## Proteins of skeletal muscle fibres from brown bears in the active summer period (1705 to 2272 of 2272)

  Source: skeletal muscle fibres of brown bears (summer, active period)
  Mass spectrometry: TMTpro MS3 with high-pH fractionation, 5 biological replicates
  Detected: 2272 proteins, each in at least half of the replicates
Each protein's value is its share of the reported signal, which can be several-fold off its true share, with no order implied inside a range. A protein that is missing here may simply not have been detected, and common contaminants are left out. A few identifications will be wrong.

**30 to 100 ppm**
symbol,description
A0A452Q9F6,Ig-like domain-containing protein
A0A452QCS2,EF-hand domain-containing protein
A0A452QJV2,Ig-like domain-containing protein
A0A452RJM2,CAP_N domain-containing protein
A0A452RLU1,Formin_GBD_N domain-containing protein
A0A452S1L2,Caspase recruitment domain-containing protein 19
A0A452S717,"Isoform of A0A452S756, CD44 antigen"
A0A452SL18,NADH dehydrogenase [ubiquinone] 1 alpha subcomplex subunit 12
ABHD10,Abhydrolase domain containing 10
ACP1,Low molecular weight phosphotyrosine protein phosphatase
ACTR1B,Actin related protein 1B
AK3,"GTP:AMP phosphotransferase AK3, mitochondrial"
ALDH18A1,Delta-1-pyrroline-5-carboxylate synthase
ARHGDIA,Rho GDP dissociation inhibitor alpha
ATP5MK,ATP synthase membrane subunit DAPIT
ATP6V0A1,V-type proton ATPase subunit a
ATP6V0D1,V-type proton ATPase subunit
ATP8A1,Phospholipid-transporting ATPase
ATPAF1,ATP synthase mitochondrial F1 complex assembly factor 1
BCKDK,Protein-serine/threonine kinase
C6orf136,Chromosome 6 open reading frame 136
CDC37L1,Cell division cycle 37 like 1
CENPV,Centromere protein V
CISD3,CDGSH iron sulfur domain 3
CLIP2,CAP-Gly domain containing linker protein 2
CNN1,Calponin
CNPY3,Canopy FGF signaling regulator 3
COPB1,Coatomer subunit beta
COPB2,Coatomer subunit beta'
CP,Ceruloplasmin
DBNL,Drebrin like
DCAF7,DDB1 and CUL4 associated factor 7
DDX17,RNA helicase
DNAJB12,DnaJ heat shock protein family (Hsp40) member B12
DNM1,Dynamin GTPase
DOCK9,Dedicator of cytokinesis 9
DPT,Dermatopontin
DYNLRB1,"Isoform of A0A452S4U5, Dynein light chain roadblock"
EFTUD2,116 kDa U5 small nuclear ribonucleoprotein component
EIF4A1,RNA helicase
ETFRF1,Electron transfer flavoprotein regulatory factor 1
FOLR2,Folate_rec domain-containing protein
GDI1,Rab GDP dissociation inhibitor
GFER,Sulfhydryl oxidase
GFPT1,Glutamine--fructose-6-phosphate transaminase (isomerizing)
GID8,GID complex subunit 8 homolog
GOLGA4,Golgin A4
GPC1,Glypican-1
HAX1,HCLS1-associated protein X-1
KIF1B,Kinesin family member 1B
KPNA1,Importin subunit alpha
LIMS2,LIM and senescent cell antigen-like-containing domain protein
LPL,Lipoprotein lipase
LSP1,Lymphocyte specific protein 1
MBNL3,Muscleblind like splicing regulator 3
MRPL22,"39S ribosomal protein L22, mitochondrial"
MRPS34,Mitochondrial ribosomal protein S34
MTREX,Mtr4 exosome RNA helicase
NHLRC2,NHL repeat containing 2
OAT,Ornithine aminotransferase
PEA15,Astrocytic phosphoprotein PEA-15
PEF1,Penta-EF-hand domain containing 1
PPP2R5E,Serine/threonine-protein phosphatase 2A 56 kDa regulatory subunit
RABGGTB,Geranylgeranyl transferase type-2 subunit beta
RASA4B,Ras GTPase-activating protein 4
RRBP1,"Isoform of A0A452RIH9, Ribosome binding protein 1"
SAR1B,Secretion associated Ras related GTPase 1B
SARS1,Serine--tRNA ligase
SEMA3C,Semaphorin-3C
SF3B1,Splicing factor 3b subunit 1
SLC20A2,Phosphate transporter
SPART,Spartin
TAGLN2,Transgelin
TAPT1,Transmembrane anterior posterior transformation 1
TARS1,Threonine--tRNA ligase
TBCA,Tubulin-specific chaperone A
THOP1,Thimet oligopeptidase 1
TIMM29,Translocase of inner mitochondrial membrane 29
TMED1,Transmembrane p24 trafficking protein 1
TMEM109,Transmembrane protein 109
TMEM201,Transmembrane protein 201
TSPAN8,Tetraspanin
UBA3,NEDD8-activating enzyme E1 catalytic subunit
UBE2I,Ubiquitin conjugating enzyme E2 I
UBL4A,Ubiquitin like 4A
UBXN4,UBX domain protein 4
UCHL5,Ubiquitin carboxyl-terminal hydrolase
VTN,Vitronectin
YKT6,YKT6 v-SNARE homolog

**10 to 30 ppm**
gene or accession,protein
A0A452Q7L4,Protein kinase domain-containing protein
A0A452Q9J2,SF3A2 domain-containing protein
A0A452QAK3,Cell death regulator Aven
A0A452QDF0,LIM and calponin homology domains 1
A0A452QEE2,HMA domain-containing protein
A0A452QEG7,GB1/RHD3-type G domain-containing protein
A0A452QEI0,RRM domain-containing protein
A0A452QEY9,PKS_ER domain-containing protein
A0A452QGB2,EF-hand domain-containing protein
A0A452QLG1,Histone domain-containing protein
A0A452QXL6,40S ribosomal protein S9
A0A452R0J8,NAD_Gly3P_dh_C domain-containing protein
A0A452R236,EF-hand domain-containing protein
A0A452R293,KASH domain-containing protein
A0A452R2G6,Ras homolog family member A
A0A452R5R3,Chromosome 1 open reading frame 21
A0A452R732,SELH protein
A0A452R7C6,Microtubule-actin crosslinking factor 1
A0A452RB42,Ankyrin-2
A0A452RDG7,Eukaryotic translation initiation factor 4 gamma 3
A0A452REQ8,IRG-type G domain-containing protein
A0A452RHE3,Catenin alpha-1
A0A452RHZ1,UPF0449 protein C19orf25 homolog
A0A452RKV6,Pre-mRNA processing factor 8
A0A452RRI7,Tropomyosin beta chain
A0A452RS33,ER membrane protein complex subunit 1
A0A452RTX1,"Isoform of A0A452RTS9, Sperm associated antigen 9"
A0A452RUA3,Microtubule-associated protein
A0A452RYE1,SDR family NAD(P)-dependent oxidoreductase
A0A452RYM4,Methionyl-tRNA synthetase
A0A452RYN7,Ribosomal_S5_C domain-containing protein
A0A452S035,AKAP7_RIRII_bdg domain-containing protein
A0A452S676,ANK_REP_REGION domain-containing protein
A0A452S6A7,Complement component 4 binding protein alpha
A0A452SA65,Tenascin XB
A0A452SEA7,Importin N-terminal domain-containing protein
A0A452SF56,Dimerisation domain-containing protein
A0A452SHS8,L-xylulose reductase
A0A452SL86,Myosin N-terminal SH3-like domain-containing protein
A0A452SP13,Glutaminase
A0A452SW98,Phytanoyl-CoA dioxygenase domain containing 1
ACACB,Acetyl-CoA carboxylase
ACBD5,Acyl-CoA-binding domain-containing protein 5
ACOX1,Acyl-coenzyme A oxidase
ACSF3,Acyl-CoA synthetase family member 3
ACSL3,Acyl-CoA synthetase long chain family member 3
ACSL4,Acyl-CoA synthetase long chain family member 4
AGO1,Argonaute RISC component 1
AHCYL2,Adenosylhomocysteinase like 2
AKAP6,A-kinase anchoring protein 6
AKAP8L,A-kinase anchoring protein 8 like
ALAD,Delta-aminolevulinic acid dehydratase
ALYREF,Aly/REF export factor
AMBP,Protein AMBP
ANO6,Anoctamin
AP1M1,AP-1 complex subunit mu-1
AP2A1,AP-2 complex subunit alpha
APOE,Apolipoprotein E
APRT,Adenine phosphoribosyltransferase
ARCN1,Coatomer subunit delta
ASNA1,"Guided entry of tail-anchored proteins factor 3, ATPase"
ASPSCR1,"ASPSCR1 tether for SLC2A4, UBX domain containing"
ATE1,Arginyl-tRNA--protein transferase 1
ATP2B4,"Isoform of A0A452QPK3, Calcium-transporting ATPase"
ATP6V1F,V-type proton ATPase subunit F
BICD2,BICD cargo adaptor 2
BNIP3,BCL2 interacting protein 3
BOLA1,BolA family member 1
BORCS7,BLOC-1-related complex subunit 7
BPNT1,"3'(2'), 5'-bisphosphate nucleotidase 1"
BRCC3,Lys-63-specific deubiquitinase
C10orf71,Chromosome 10 open reading frame 71
CALCOCO1,Calcium binding and coiled-coil domain 1
CAV3,Caveolin
CBX3,Chromobox 3
CC2D1B,Coiled-coil and C2 domain containing 1B
CCDC127,Coiled-coil domain containing 127
CCDC134,Coiled-coil domain containing 134
CCDC51,Coiled-coil domain containing 51
CD47,Leukocyte surface antigen CD47
CD9,Tetraspanin
CDC34,Cell division cycle 34
CDH15,Cadherin 15
CHCHD4,Coiled-coil-helix-coiled-coil-helix domain containing 4
CHCHD7,Coiled-coil-helix-coiled-coil-helix domain containing 7
CHMP4A,Charged multivesicular body protein 4A
CHMP5,Charged multivesicular body protein 5
CLASP1,Cytoplasmic linker associated protein 1
CLEC3B,C-type lectin domain family 3 member B
CLINT1,Clathrin interactor 1
CLPB,Caseinolytic mitochondrial matrix peptidase chaperone subunit B
CLPTM1,CLPTM1 regulator of GABA type A receptor forward trafficking
CLTA,"Isoform of A0A452SPS3, Clathrin light chain"
CMAS,N-acylneuraminate cytidylyltransferase
COLEC12,Collectin-12
COMMD9,COMM domain containing 9
COMTD1,Catechol-O-methyltransferase domain containing 1
CORO1C,Coronin
COX15,Cytochrome c oxidase assembly homolog COX15
CPNE1,Copine 1
CTNND1,Catenin delta 1
CTSV,Cathepsin V
CTSZ,Cathepsin X
CUTA,CutA divalent cation tolerance homolog
CYBRD1,Plasma membrane ascorbate-dependent reductase CYBRD1
CYFIP1,Cytoplasmic FMR1-interacting protein
CZIB,CXXC motif containing zinc binding protein
DDA1,"Isoform of A0A452R6Y5, DET1- and DDB1-associated protein 1"
DDAH2,Dimethylargininase
DDX19A,RNA helicase
DEK,DEK proto-oncogene
DNAJC3,DnaJ heat shock protein family (Hsp40) member C3
DPP7,Dipeptidyl peptidase 7
DPYSL3,Dihydropyrimidinase like 3
DSTN,Destrin
DUSP13,Dual specificity protein phosphatase
DUT,Deoxyuridine 5'-triphosphate nucleotidohydrolase
EHBP1L1,EH domain binding protein 1 like 1
EIF2A,Eukaryotic translation initiation factor 2A
EIF2B4,Eukaryotic translation initiation factor 2B subunit delta
EIF2B5,eIF-2B GDP-GTP exchange factor subunit epsilon
EIF3G,Eukaryotic translation initiation factor 3 subunit G
EIF3K,Eukaryotic translation initiation factor 3 subunit K
EIF3M,Eukaryotic translation initiation factor 3 subunit M
EIF4A3,RNA helicase
EIF4G2,Eukaryotic translation initiation factor 4 gamma 2
EIF6,Eukaryotic translation initiation factor 6
ELP1,Elongator complex protein 1
EMC2,ER membrane protein complex subunit 2
EMC3,ER membrane protein complex subunit 3
ENDOD1,Endonuclease domain containing 1
ENG,Endoglin
EPB41,Protein 4.1
EPM2A,"EPM2A glucan phosphatase, laforin"
ERGIC3,Endoplasmic reticulum-Golgi intermediate compartment protein
EZR,Ezrin
F11R,Junctional adhesion molecule A
F2,Prothrombin
FAM180B,Family with sequence similarity 180 member B
FBLN1,Fibulin-1
FBXO3,F-box protein 3
FEM1A,Fem-1 homolog A
FIS1,"Fission, mitochondrial 1"
FITM1,Fat storage-inducing transmembrane protein 1
FKBP9,Peptidylprolyl isomerase
FMOD,Fibromodulin
FN3K,Protein-ribulosamine 3-kinase
GABARAPL2,GABA type A receptor associated protein like 2
GALK1,Galactokinase 1
GATC,"Glutamyl-tRNA(Gln) amidotransferase subunit C, mitochondrial"
GCN1,GCN1 activator of EIF2AK4
GDE1,Glycerophosphodiester phosphodiesterase 1
GEMIN5,Gem nuclear organelle associated protein 5
GMPR,GMP reductase
GNA11,G protein subunit alpha 11
GNPAT,Dihydroxyacetone phosphate acyltransferase
GOLM2,Protein GOLM2
GORASP2,Golgi reassembly stacking protein 2
GOSR2,Golgi SNAP receptor complex member 2
H6PD,Hexose-6-phosphate dehydrogenase/glucose 1-dehydrogenase
HBS1L,HBS1-like protein
HERC4,HECT and RLD domain containing E3 ubiquitin protein ligase 4
HMGB1,High mobility group protein B1
HNRNPF,Heterogeneous nuclear ribonucleoprotein F
HOGA1,"4-hydroxy-2-oxoglutarate aldolase, mitochondrial"
HSBP1,Heat shock factor binding protein 1
HTATIP2,HIV-1 Tat interactive protein 2
IAH1,Isoamyl acetate-hydrolyzing esterase 1 homolog
IBA57,Iron-sulfur cluster assembly factor IBA57
IDI1,Isopentenyl-diphosphate Delta-isomerase
IFNGR1,Interferon gamma receptor 1
IKBKG,Inhibitor of nuclear factor kappa B kinase regulatory subunit gamma
ITIH2,Inter-alpha-trypsin inhibitor heavy chain 2
ITIH5,Inter-alpha-trypsin inhibitor heavy chain 5
ITPA,Inosine triphosphate pyrophosphatase
KHSRP,KH-type splicing regulatory protein
LDHD,Lactate dehydrogenase D
LEMD3,LEM domain containing 3
LETMD1,LETM1 domain containing 1
LIN7C,Protein lin-7 homolog
LOC123780267,IRG-type G domain-containing protein
LOC123794630,IF rod domain-containing protein
LRP1,LDL receptor related protein 1
LRRC14B,Leucine rich repeat containing 14B
LSM7,"LSM7 homolog, U6 small nuclear RNA and mRNA degradation associated"
LSMEM2,Leucine rich single-pass membrane protein 2
LTF,Lactotransferrin
LUC7L3,LUC7 like 3 pre-mRNA splicing factor
LZIC,Protein LZIC
MAN2B1,Alpha-mannosidase
MAP1A,Microtubule associated protein 1A
MAP1LC3A,Microtubule associated protein 1 light chain 3 alpha
MAP2K6,Mitogen-activated protein kinase kinase 6
MAP3K20,Protein kinase domain-containing protein
MAPK3,Mitogen-activated protein kinase
MAPK8IP3,Mitogen-activated protein kinase 8 interacting protein 3
METTL7B,Methyltransferase like 7B
MFGE8,Milk fat globule-EGF factor 8 protein
MINK1,Misshapen like kinase 1
MLF1,Myeloid leukemia factor 1
MOB4,"MOB family member 4, phocein"
MOCS3,Adenylyltransferase and sulfurtransferase MOCS3
MOGAT1,Acyltransferase
MOGS,Mannosyl-oligosaccharide glucosidase
MPI,Mannose-6-phosphate isomerase
MPZ,Myelin protein P0
MRI1,Methylthioribose-1-phosphate isomerase
MRPL17,"39S ribosomal protein L17, mitochondrial"
MRPL3,Mitochondrial ribosomal protein L3
MRPS18B,"28S ribosomal protein S18b, mitochondrial"
MRPS2,Mitochondrial ribosomal protein S2
MSI2,Musashi RNA binding protein 2
MTPAP,Mitochondrial poly(A) polymerase
MYBBP1A,MYB binding protein 1a
MYCBP,c-Myc-binding protein
MYL10,"Isoform of A0A452SRD3, Myosin light chain 10"
MYL4,Myosin light chain 4
MYO1B,Myosin IB
NAA50,"N-alpha-acetyltransferase 50, NatE catalytic subunit"
NAP1L1,Nucleosome assembly protein 1 like 1
NARS1,Asparagine--tRNA ligase
NCSTN,Nicastrin
NDE1,NudE neurodevelopment protein 1
NFIC,Nuclear factor 1
NIF3L1,NIF3-like protein 1
NONO,Non-POU domain containing octamer binding
NOS1,Nitric oxide synthase
NRBF2,Nuclear receptor binding factor 2
NTMT1,N-terminal Xaa-Pro-Lys N-methyltransferase 1
NUCB2,Nucleobindin 2
NUCKS1,Nuclear casein kinase and cyclin dependent kinase substrate 1
NUDT13,NAD(+) diphosphatase
NUDT15,Nudix hydrolase 15
NUDT9,Nudix hydrolase 9
NUFIP2,Nuclear FMR1 interacting protein 2
NUP153,Nucleoporin 153
NUP155,Nucleoporin 155
NUP205,Nucleoporin 205
OSBPL9,Oxysterol-binding protein
PABPC1,Polyadenylate-binding protein
PAK1,Non-specific serine/threonine protein kinase
PALM2AKAP2,PALM2 and AKAP2 fusion
PALMD,Palmdelphin
PARP3,Poly [ADP-ribose] polymerase
PDGFRB,Platelet-derived growth factor receptor beta
PDK4,Protein-serine/threonine kinase
PEX19,Peroxisomal biogenesis factor 19
PEX5,Peroxisomal targeting signal 1 receptor
PGD,"6-phosphogluconate dehydrogenase, decarboxylating"
PLBD2,Phospholipase B-like
PNN,Pinin
PPP1CC,Serine/threonine-protein phosphatase
PPP3CB,Serine/threonine-protein phosphatase
PPP6R2,Protein phosphatase 6 regulatory subunit 2
PPT1,Palmitoyl-protein thioesterase 1
PRX,Periaxin
PTGIS,Prostacyclin synthase
PYGL,"Alpha-1,4 glucan phosphorylase"
RAB12,"RAB12, member RAS oncogene family"
RANBP2,"Isoform of A0A452S6U3, RAN binding protein 2"
RASIP1,Ras interacting protein 1
RBM25,RNA binding motif protein 25
RGN,Regucalcin
RHEB,"Ras homolog, mTORC1 binding"
RHOB,Ras homolog family member B
RHOG,Ras homolog family member G
RHOT2,Ras homolog family member T2
RNF170,E3 ubiquitin-protein ligase RNF170
RPL26,Ribosomal protein L26
RPL3,Ribosomal protein L3
RRAD,"RRAD, Ras related glycolysis inhibitor and calcium channel regulator"
RTN3,Reticulon
S100A11,Protein S100
S100A4,Protein S100
S100B,Protein S100
SART1,"Spliceosome associated factor 1, recruiter of U4/U6.U5 tri-snRNP"
SCAMP2,Secretory carrier-associated membrane protein
SCN4A,Sodium channel protein
SEC24C,"SEC24 homolog C, COPII coat complex component"
SEC31B,"SEC31 homolog B, COPII coat complex component"
SERPINC1,Antithrombin-III
SF3B3,Splicing factor 3b subunit 3
SFXN5,Sideroflexin 5
SH3GLB2,"SH3 domain containing GRB2 like, endophilin B2"
SHMT1,Serine hydroxymethyltransferase
SLC16A3,Solute carrier family 16 member 3
SLC25A31,ADP/ATP translocase
SMAD4,Mothers against decapentaplegic homolog
SMC3,Structural maintenance of chromosomes protein
SNRPA1,Small nuclear ribonucleoprotein polypeptide A'
SNRPD2,Small nuclear ribonucleoprotein Sm D2
SON,SON DNA binding protein
SPECC1L,Cytospin-A
SRP68,Signal recognition particle subunit SRP68
SRSF1,Serine/arginine-rich splicing factor 1
SSB,Small RNA binding exonuclease protection factor La
SSR4,Translocon-associated protein subunit delta
SUB1,Activated RNA polymerase II transcriptional coactivator p15
SURF1,SURF1-like protein
SYAP1,Synapse associated protein 1
TCERG1,Transcription elongation regulator 1
THBD,Thrombomodulin
THNSL2,Threonine synthase-like 2
THYN1,"Isoform of A0A452SGI6, Thymocyte nuclear protein 1"
TIPRL,TIP41-like protein
TMEM177,Transmembrane protein 177
TMEM70,Transmembrane protein 70
TMX2,Thioredoxin-related transmembrane protein 2
TNS2,Tensin 2
TOMM22,Mitochondrial import receptor subunit TOM22 homolog
TOMM40,Translocase of outer mitochondrial membrane 40
TPP1,Tripeptidyl-peptidase 1
TRA2B,Transformer 2 beta homolog
TRIAP1,TRIA1 inhibitor
TRIM28,Tripartite motif containing 28
TRIM63,Tripartite motif containing 63
TSN,Translin
TSNAX,"readthrough, TSNAX-DISC1 readthrough (NMD candidate)"
TUBB6,Tubulin beta chain
TXNDC5,Protein disulfide-isomerase
U2AF2,Splicing factor U2AF subunit
UBXN1,UBX domain protein 1
UCHL3,Ubiquitin carboxyl-terminal hydrolase
UPF1,UPF1 RNA helicase and ATPase
VARS2,"Isoform of A0A452SP64, Valine--tRNA ligase"
VEGFA,Vascular endothelial growth factor A
VNN1,Vanin 1
VPS33A,Vacuolar protein sorting-associated protein 33A
VPS37A,VPS37A subunit of ESCRT-I
VWF,von Willebrand factor
WDR37,WD repeat domain 37

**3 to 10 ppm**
gene or accession,protein name
A0A452Q8Z9,Secreted protein
A0A452QAV0,IGv domain-containing protein
A0A452QE53,Nuclease domain-containing protein 1
A0A452QNI4,LIM zinc-binding domain-containing protein
A0A452QNI5,Elongation factor 1-alpha 1
A0A452QQI3,Ras-related protein Rab-11B
A0A452QVZ6,UBC core domain-containing protein
A0A452QZG2,BBC domain-containing protein
A0A452R3Y6,FERM domain containing 3
A0A452R664,"Isoform of A0A452R673, E1 ubiquitin-activating enzyme"
A0A452RDA0,Phosphatidylinositol transfer protein alpha
A0A452RK43,SANT domain-containing protein
A0A452RWA9,RRM domain-containing protein
A0A452S1Q7,Protein shisa-4
A0A452S3G6,Translation machinery-associated protein 7
A0A452S7M3,CSD domain-containing protein
A0A452SAS5,"N-alpha-acetyltransferase 16, NatA auxiliary subunit"
A0A452SDB5,Family with sequence similarity 98 member A
A0A452SJ56,CTAGE family member 5
A0A452SK82,Scribble planar cell polarity protein
A0A452SL16,Tr-type G domain-containing protein
A0A452SNG4,Ubiquitinyl hydrolase 1
A0A452SUQ1,Mitochondrial protein
ABI1,Abl interactor 1
ACTN1,Actinin alpha 1
ADD3,Adducin 3
AFDN,"Isoform of A0A452RTX0, Afadin, adherens junction formation factor"
AIF1,Allograft inflammatory factor 1
APPL1,"Adaptor protein, phosphotyrosine interacting with PH domain and leucine zipper 1"
ARPC1A,Actin-related protein 2/3 complex subunit
BZW1,Basic leucine zipper and W2 domains 1
C16orf91,Chromosome 16 open reading frame 91
CA14,Carbonic anhydrase 14
CDK5,Cyclin dependent kinase 5
CFB,Complement factor B
CIRBP,Cold-inducible RNA-binding protein
CNN3,Calponin
CNTFR,Ciliary neurotrophic factor receptor
CSTF2,Cleavage stimulation factor subunit 2
CTSA,Carboxypeptidase
D2HGDH,D-2-hydroxyglutarate dehydrogenase
DCAF6,DDB1 and CUL4 associated factor 6
DCUN1D1,DCN1-like protein
DHX9,RNA helicase
DNASE1L1,Deoxyribonuclease
EEF2K,Eukaryotic elongation factor 2 kinase
EHD4,EH domain containing 4
EMILIN1,Elastin microfibril interfacer 1
ERGIC1,Endoplasmic reticulum-Golgi intermediate compartment protein
ERLIN1,Erlin
FXR2,FMR1 autosomal homolog 2
GFAP,Glial fibrillary acidic protein
GNB1,G protein subunit beta 1
GRSF1,G-rich RNA sequence binding factor 1
HMCN2,Hemicentin 2
HMMR,Hyaluronan mediated motility receptor
IPO4,Importin 4
IRAG1,Murine retrovirus integration site 1 homolog
ITGA5,Integrin subunit alpha 5
JAM3,Junctional adhesion molecule 3
KHDRBS1,"KH RNA binding domain containing, signal transduction associated 1"
KLC2,Kinesin light chain
KRAS,"KRAS proto-oncogene, GTPase"
LBR,Delta(14)-sterol reductase LBR
LIPT2,"Putative lipoyltransferase 2, mitochondrial"
LOC123790678,Oxysterol-binding protein
LTBP4,Latent transforming growth factor beta binding protein 4
MFN1,Mitofusin 1
MIPEP,Mitochondrial intermediate peptidase
MRPS15,"28S ribosomal protein S15, mitochondrial"
MRPS26,Mitochondrial ribosomal protein S26
MTO1,"Protein MTO1 homolog, mitochondrial"
MTOR,Serine/threonine-protein kinase mTOR
MTRES1,Mitochondrial transcription rescue factor 1
NCAM1,Neural cell adhesion molecule 1
NCBP2AS2,NCBP2 antisense 2 (head to head)
NEFM,Neurofilament medium polypeptide
NES,Nestin
NEU3,Exo-alpha-sialidase
NIBAN1,Niban apoptosis regulator 1
NMT1,Glycylpeptide N-tetradecanoyltransferase
NPC1,NPC intracellular cholesterol transporter 1
PAFAH1B3,Platelet activating factor acetylhydrolase 1b catalytic subunit 3
PALLD,"Palladin, cytoskeletal associated protein"
PDXK,Pyridoxal kinase
PEPD,"Isoform of A0A452QUK1, Peptidase D"
PFKL,Phosphofructokinase
PGM2,Phosphoglucomutase 2
PIGS,Phosphatidylinositol glycan anchor biosynthesis class S
PLN,Cardiac phospholamban
PPIC,Peptidyl-prolyl cis-trans isomerase
PPM1G,"Protein phosphatase, Mg2+/Mn2+ dependent 1G"
PPP2CB,Serine/threonine-protein phosphatase
PPP2R2D,Serine/threonine-protein phosphatase 2A 55 kDa regulatory subunit B
PPP2R3A,Protein phosphatase 2 regulatory subunit B''alpha
PRKAR2B,Protein kinase cAMP-dependent type II regulatory subunit beta
PSMG1,Proteasome assembly chaperone 1
PSPC1,Paraspeckle component 1
PTRHD1,Aminoacyl-tRNA hydrolase
RAB3D,Ras-related protein Rab-3
RAB8B,"RAB8B, member RAS oncogene family"
RABGEF1,RAB guanine nucleotide exchange factor 1
RHOT1,Mitochondrial Rho GTPase
RRAS2,RAS related 2
RUVBL2,RuvB-like helicase
SACM1L,SAC1 like phosphatidylinositide phosphatase
SCFD1,Sec1 family domain containing 1
SDC4,Syndecan 4
SEPTIN8,Septin
SERPINB1,Serpin family B member 1
SH3BGRL3,SH3 domain-binding glutamic acid-rich-like protein
SKIV2L,Ski2 like RNA helicase
SLC29A1,Solute carrier family 29 member 1 (Augustine blood group)
SLTM,SAFB like transcription modulator
SMIM20,"Isoform of A0A452QZ80, Small integral membrane protein 20"
SRSF3,Serine and arginine rich splicing factor 3
SRSF6,Serine and arginine rich splicing factor 6
STX7,Syntaxin 7
TM7SF2,Transmembrane 7 superfamily member 2
TMCO1,Calcium load-activated calcium channel
TNKS1BP1,Tankyrase 1 binding protein 1
TOP2B,"Isoform of A0A452RBM3, DNA topoisomerase 2"
UBQLN2,Ubiquilin 2
UBTF,Upstream binding transcription factor
VPS18,Vacuolar protein sorting-associated protein 18 homolog
VPS25,Vacuolar protein-sorting-associated protein 25
VPS37C,VPS37C subunit of ESCRT-I

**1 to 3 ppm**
id,protein
A0A452QDX0,Translin-associated protein X
A0A452S5C9,Clathrin heavy chain
A0A452ST92,"Isoform of A0A452ST61, Ig-like domain-containing protein"
BAG1,BAG family molecular chaperone regulator 1
COL14A1,Collagen type XIV alpha 1 chain
GUCY1B1,Guanylate cyclase
HIP1,Huntingtin interacting protein 1
HK1,Hexokinase
HMOX1,Heme oxygenase (biliverdin-producing)
ITGB3,Integrin beta
KANK2,KN motif and ankyrin repeat domains 2
MIEN1,Migration and invasion enhancer 1
MLF2,Myeloid leukemia factor 2
MYH7B,Myosin heavy chain 7B
NEFH,Neurofilament heavy
NOP16,Nucleolar protein 16
PRAF2,PRA1 family protein
PZP,PZP alpha-2-macroglobulin like
TBCB,Tubulin folding cofactor B
TGFB1I1,Transforming growth factor beta-1-induced transcript 1 protein
ZMPSTE24,CAAX prenyl protease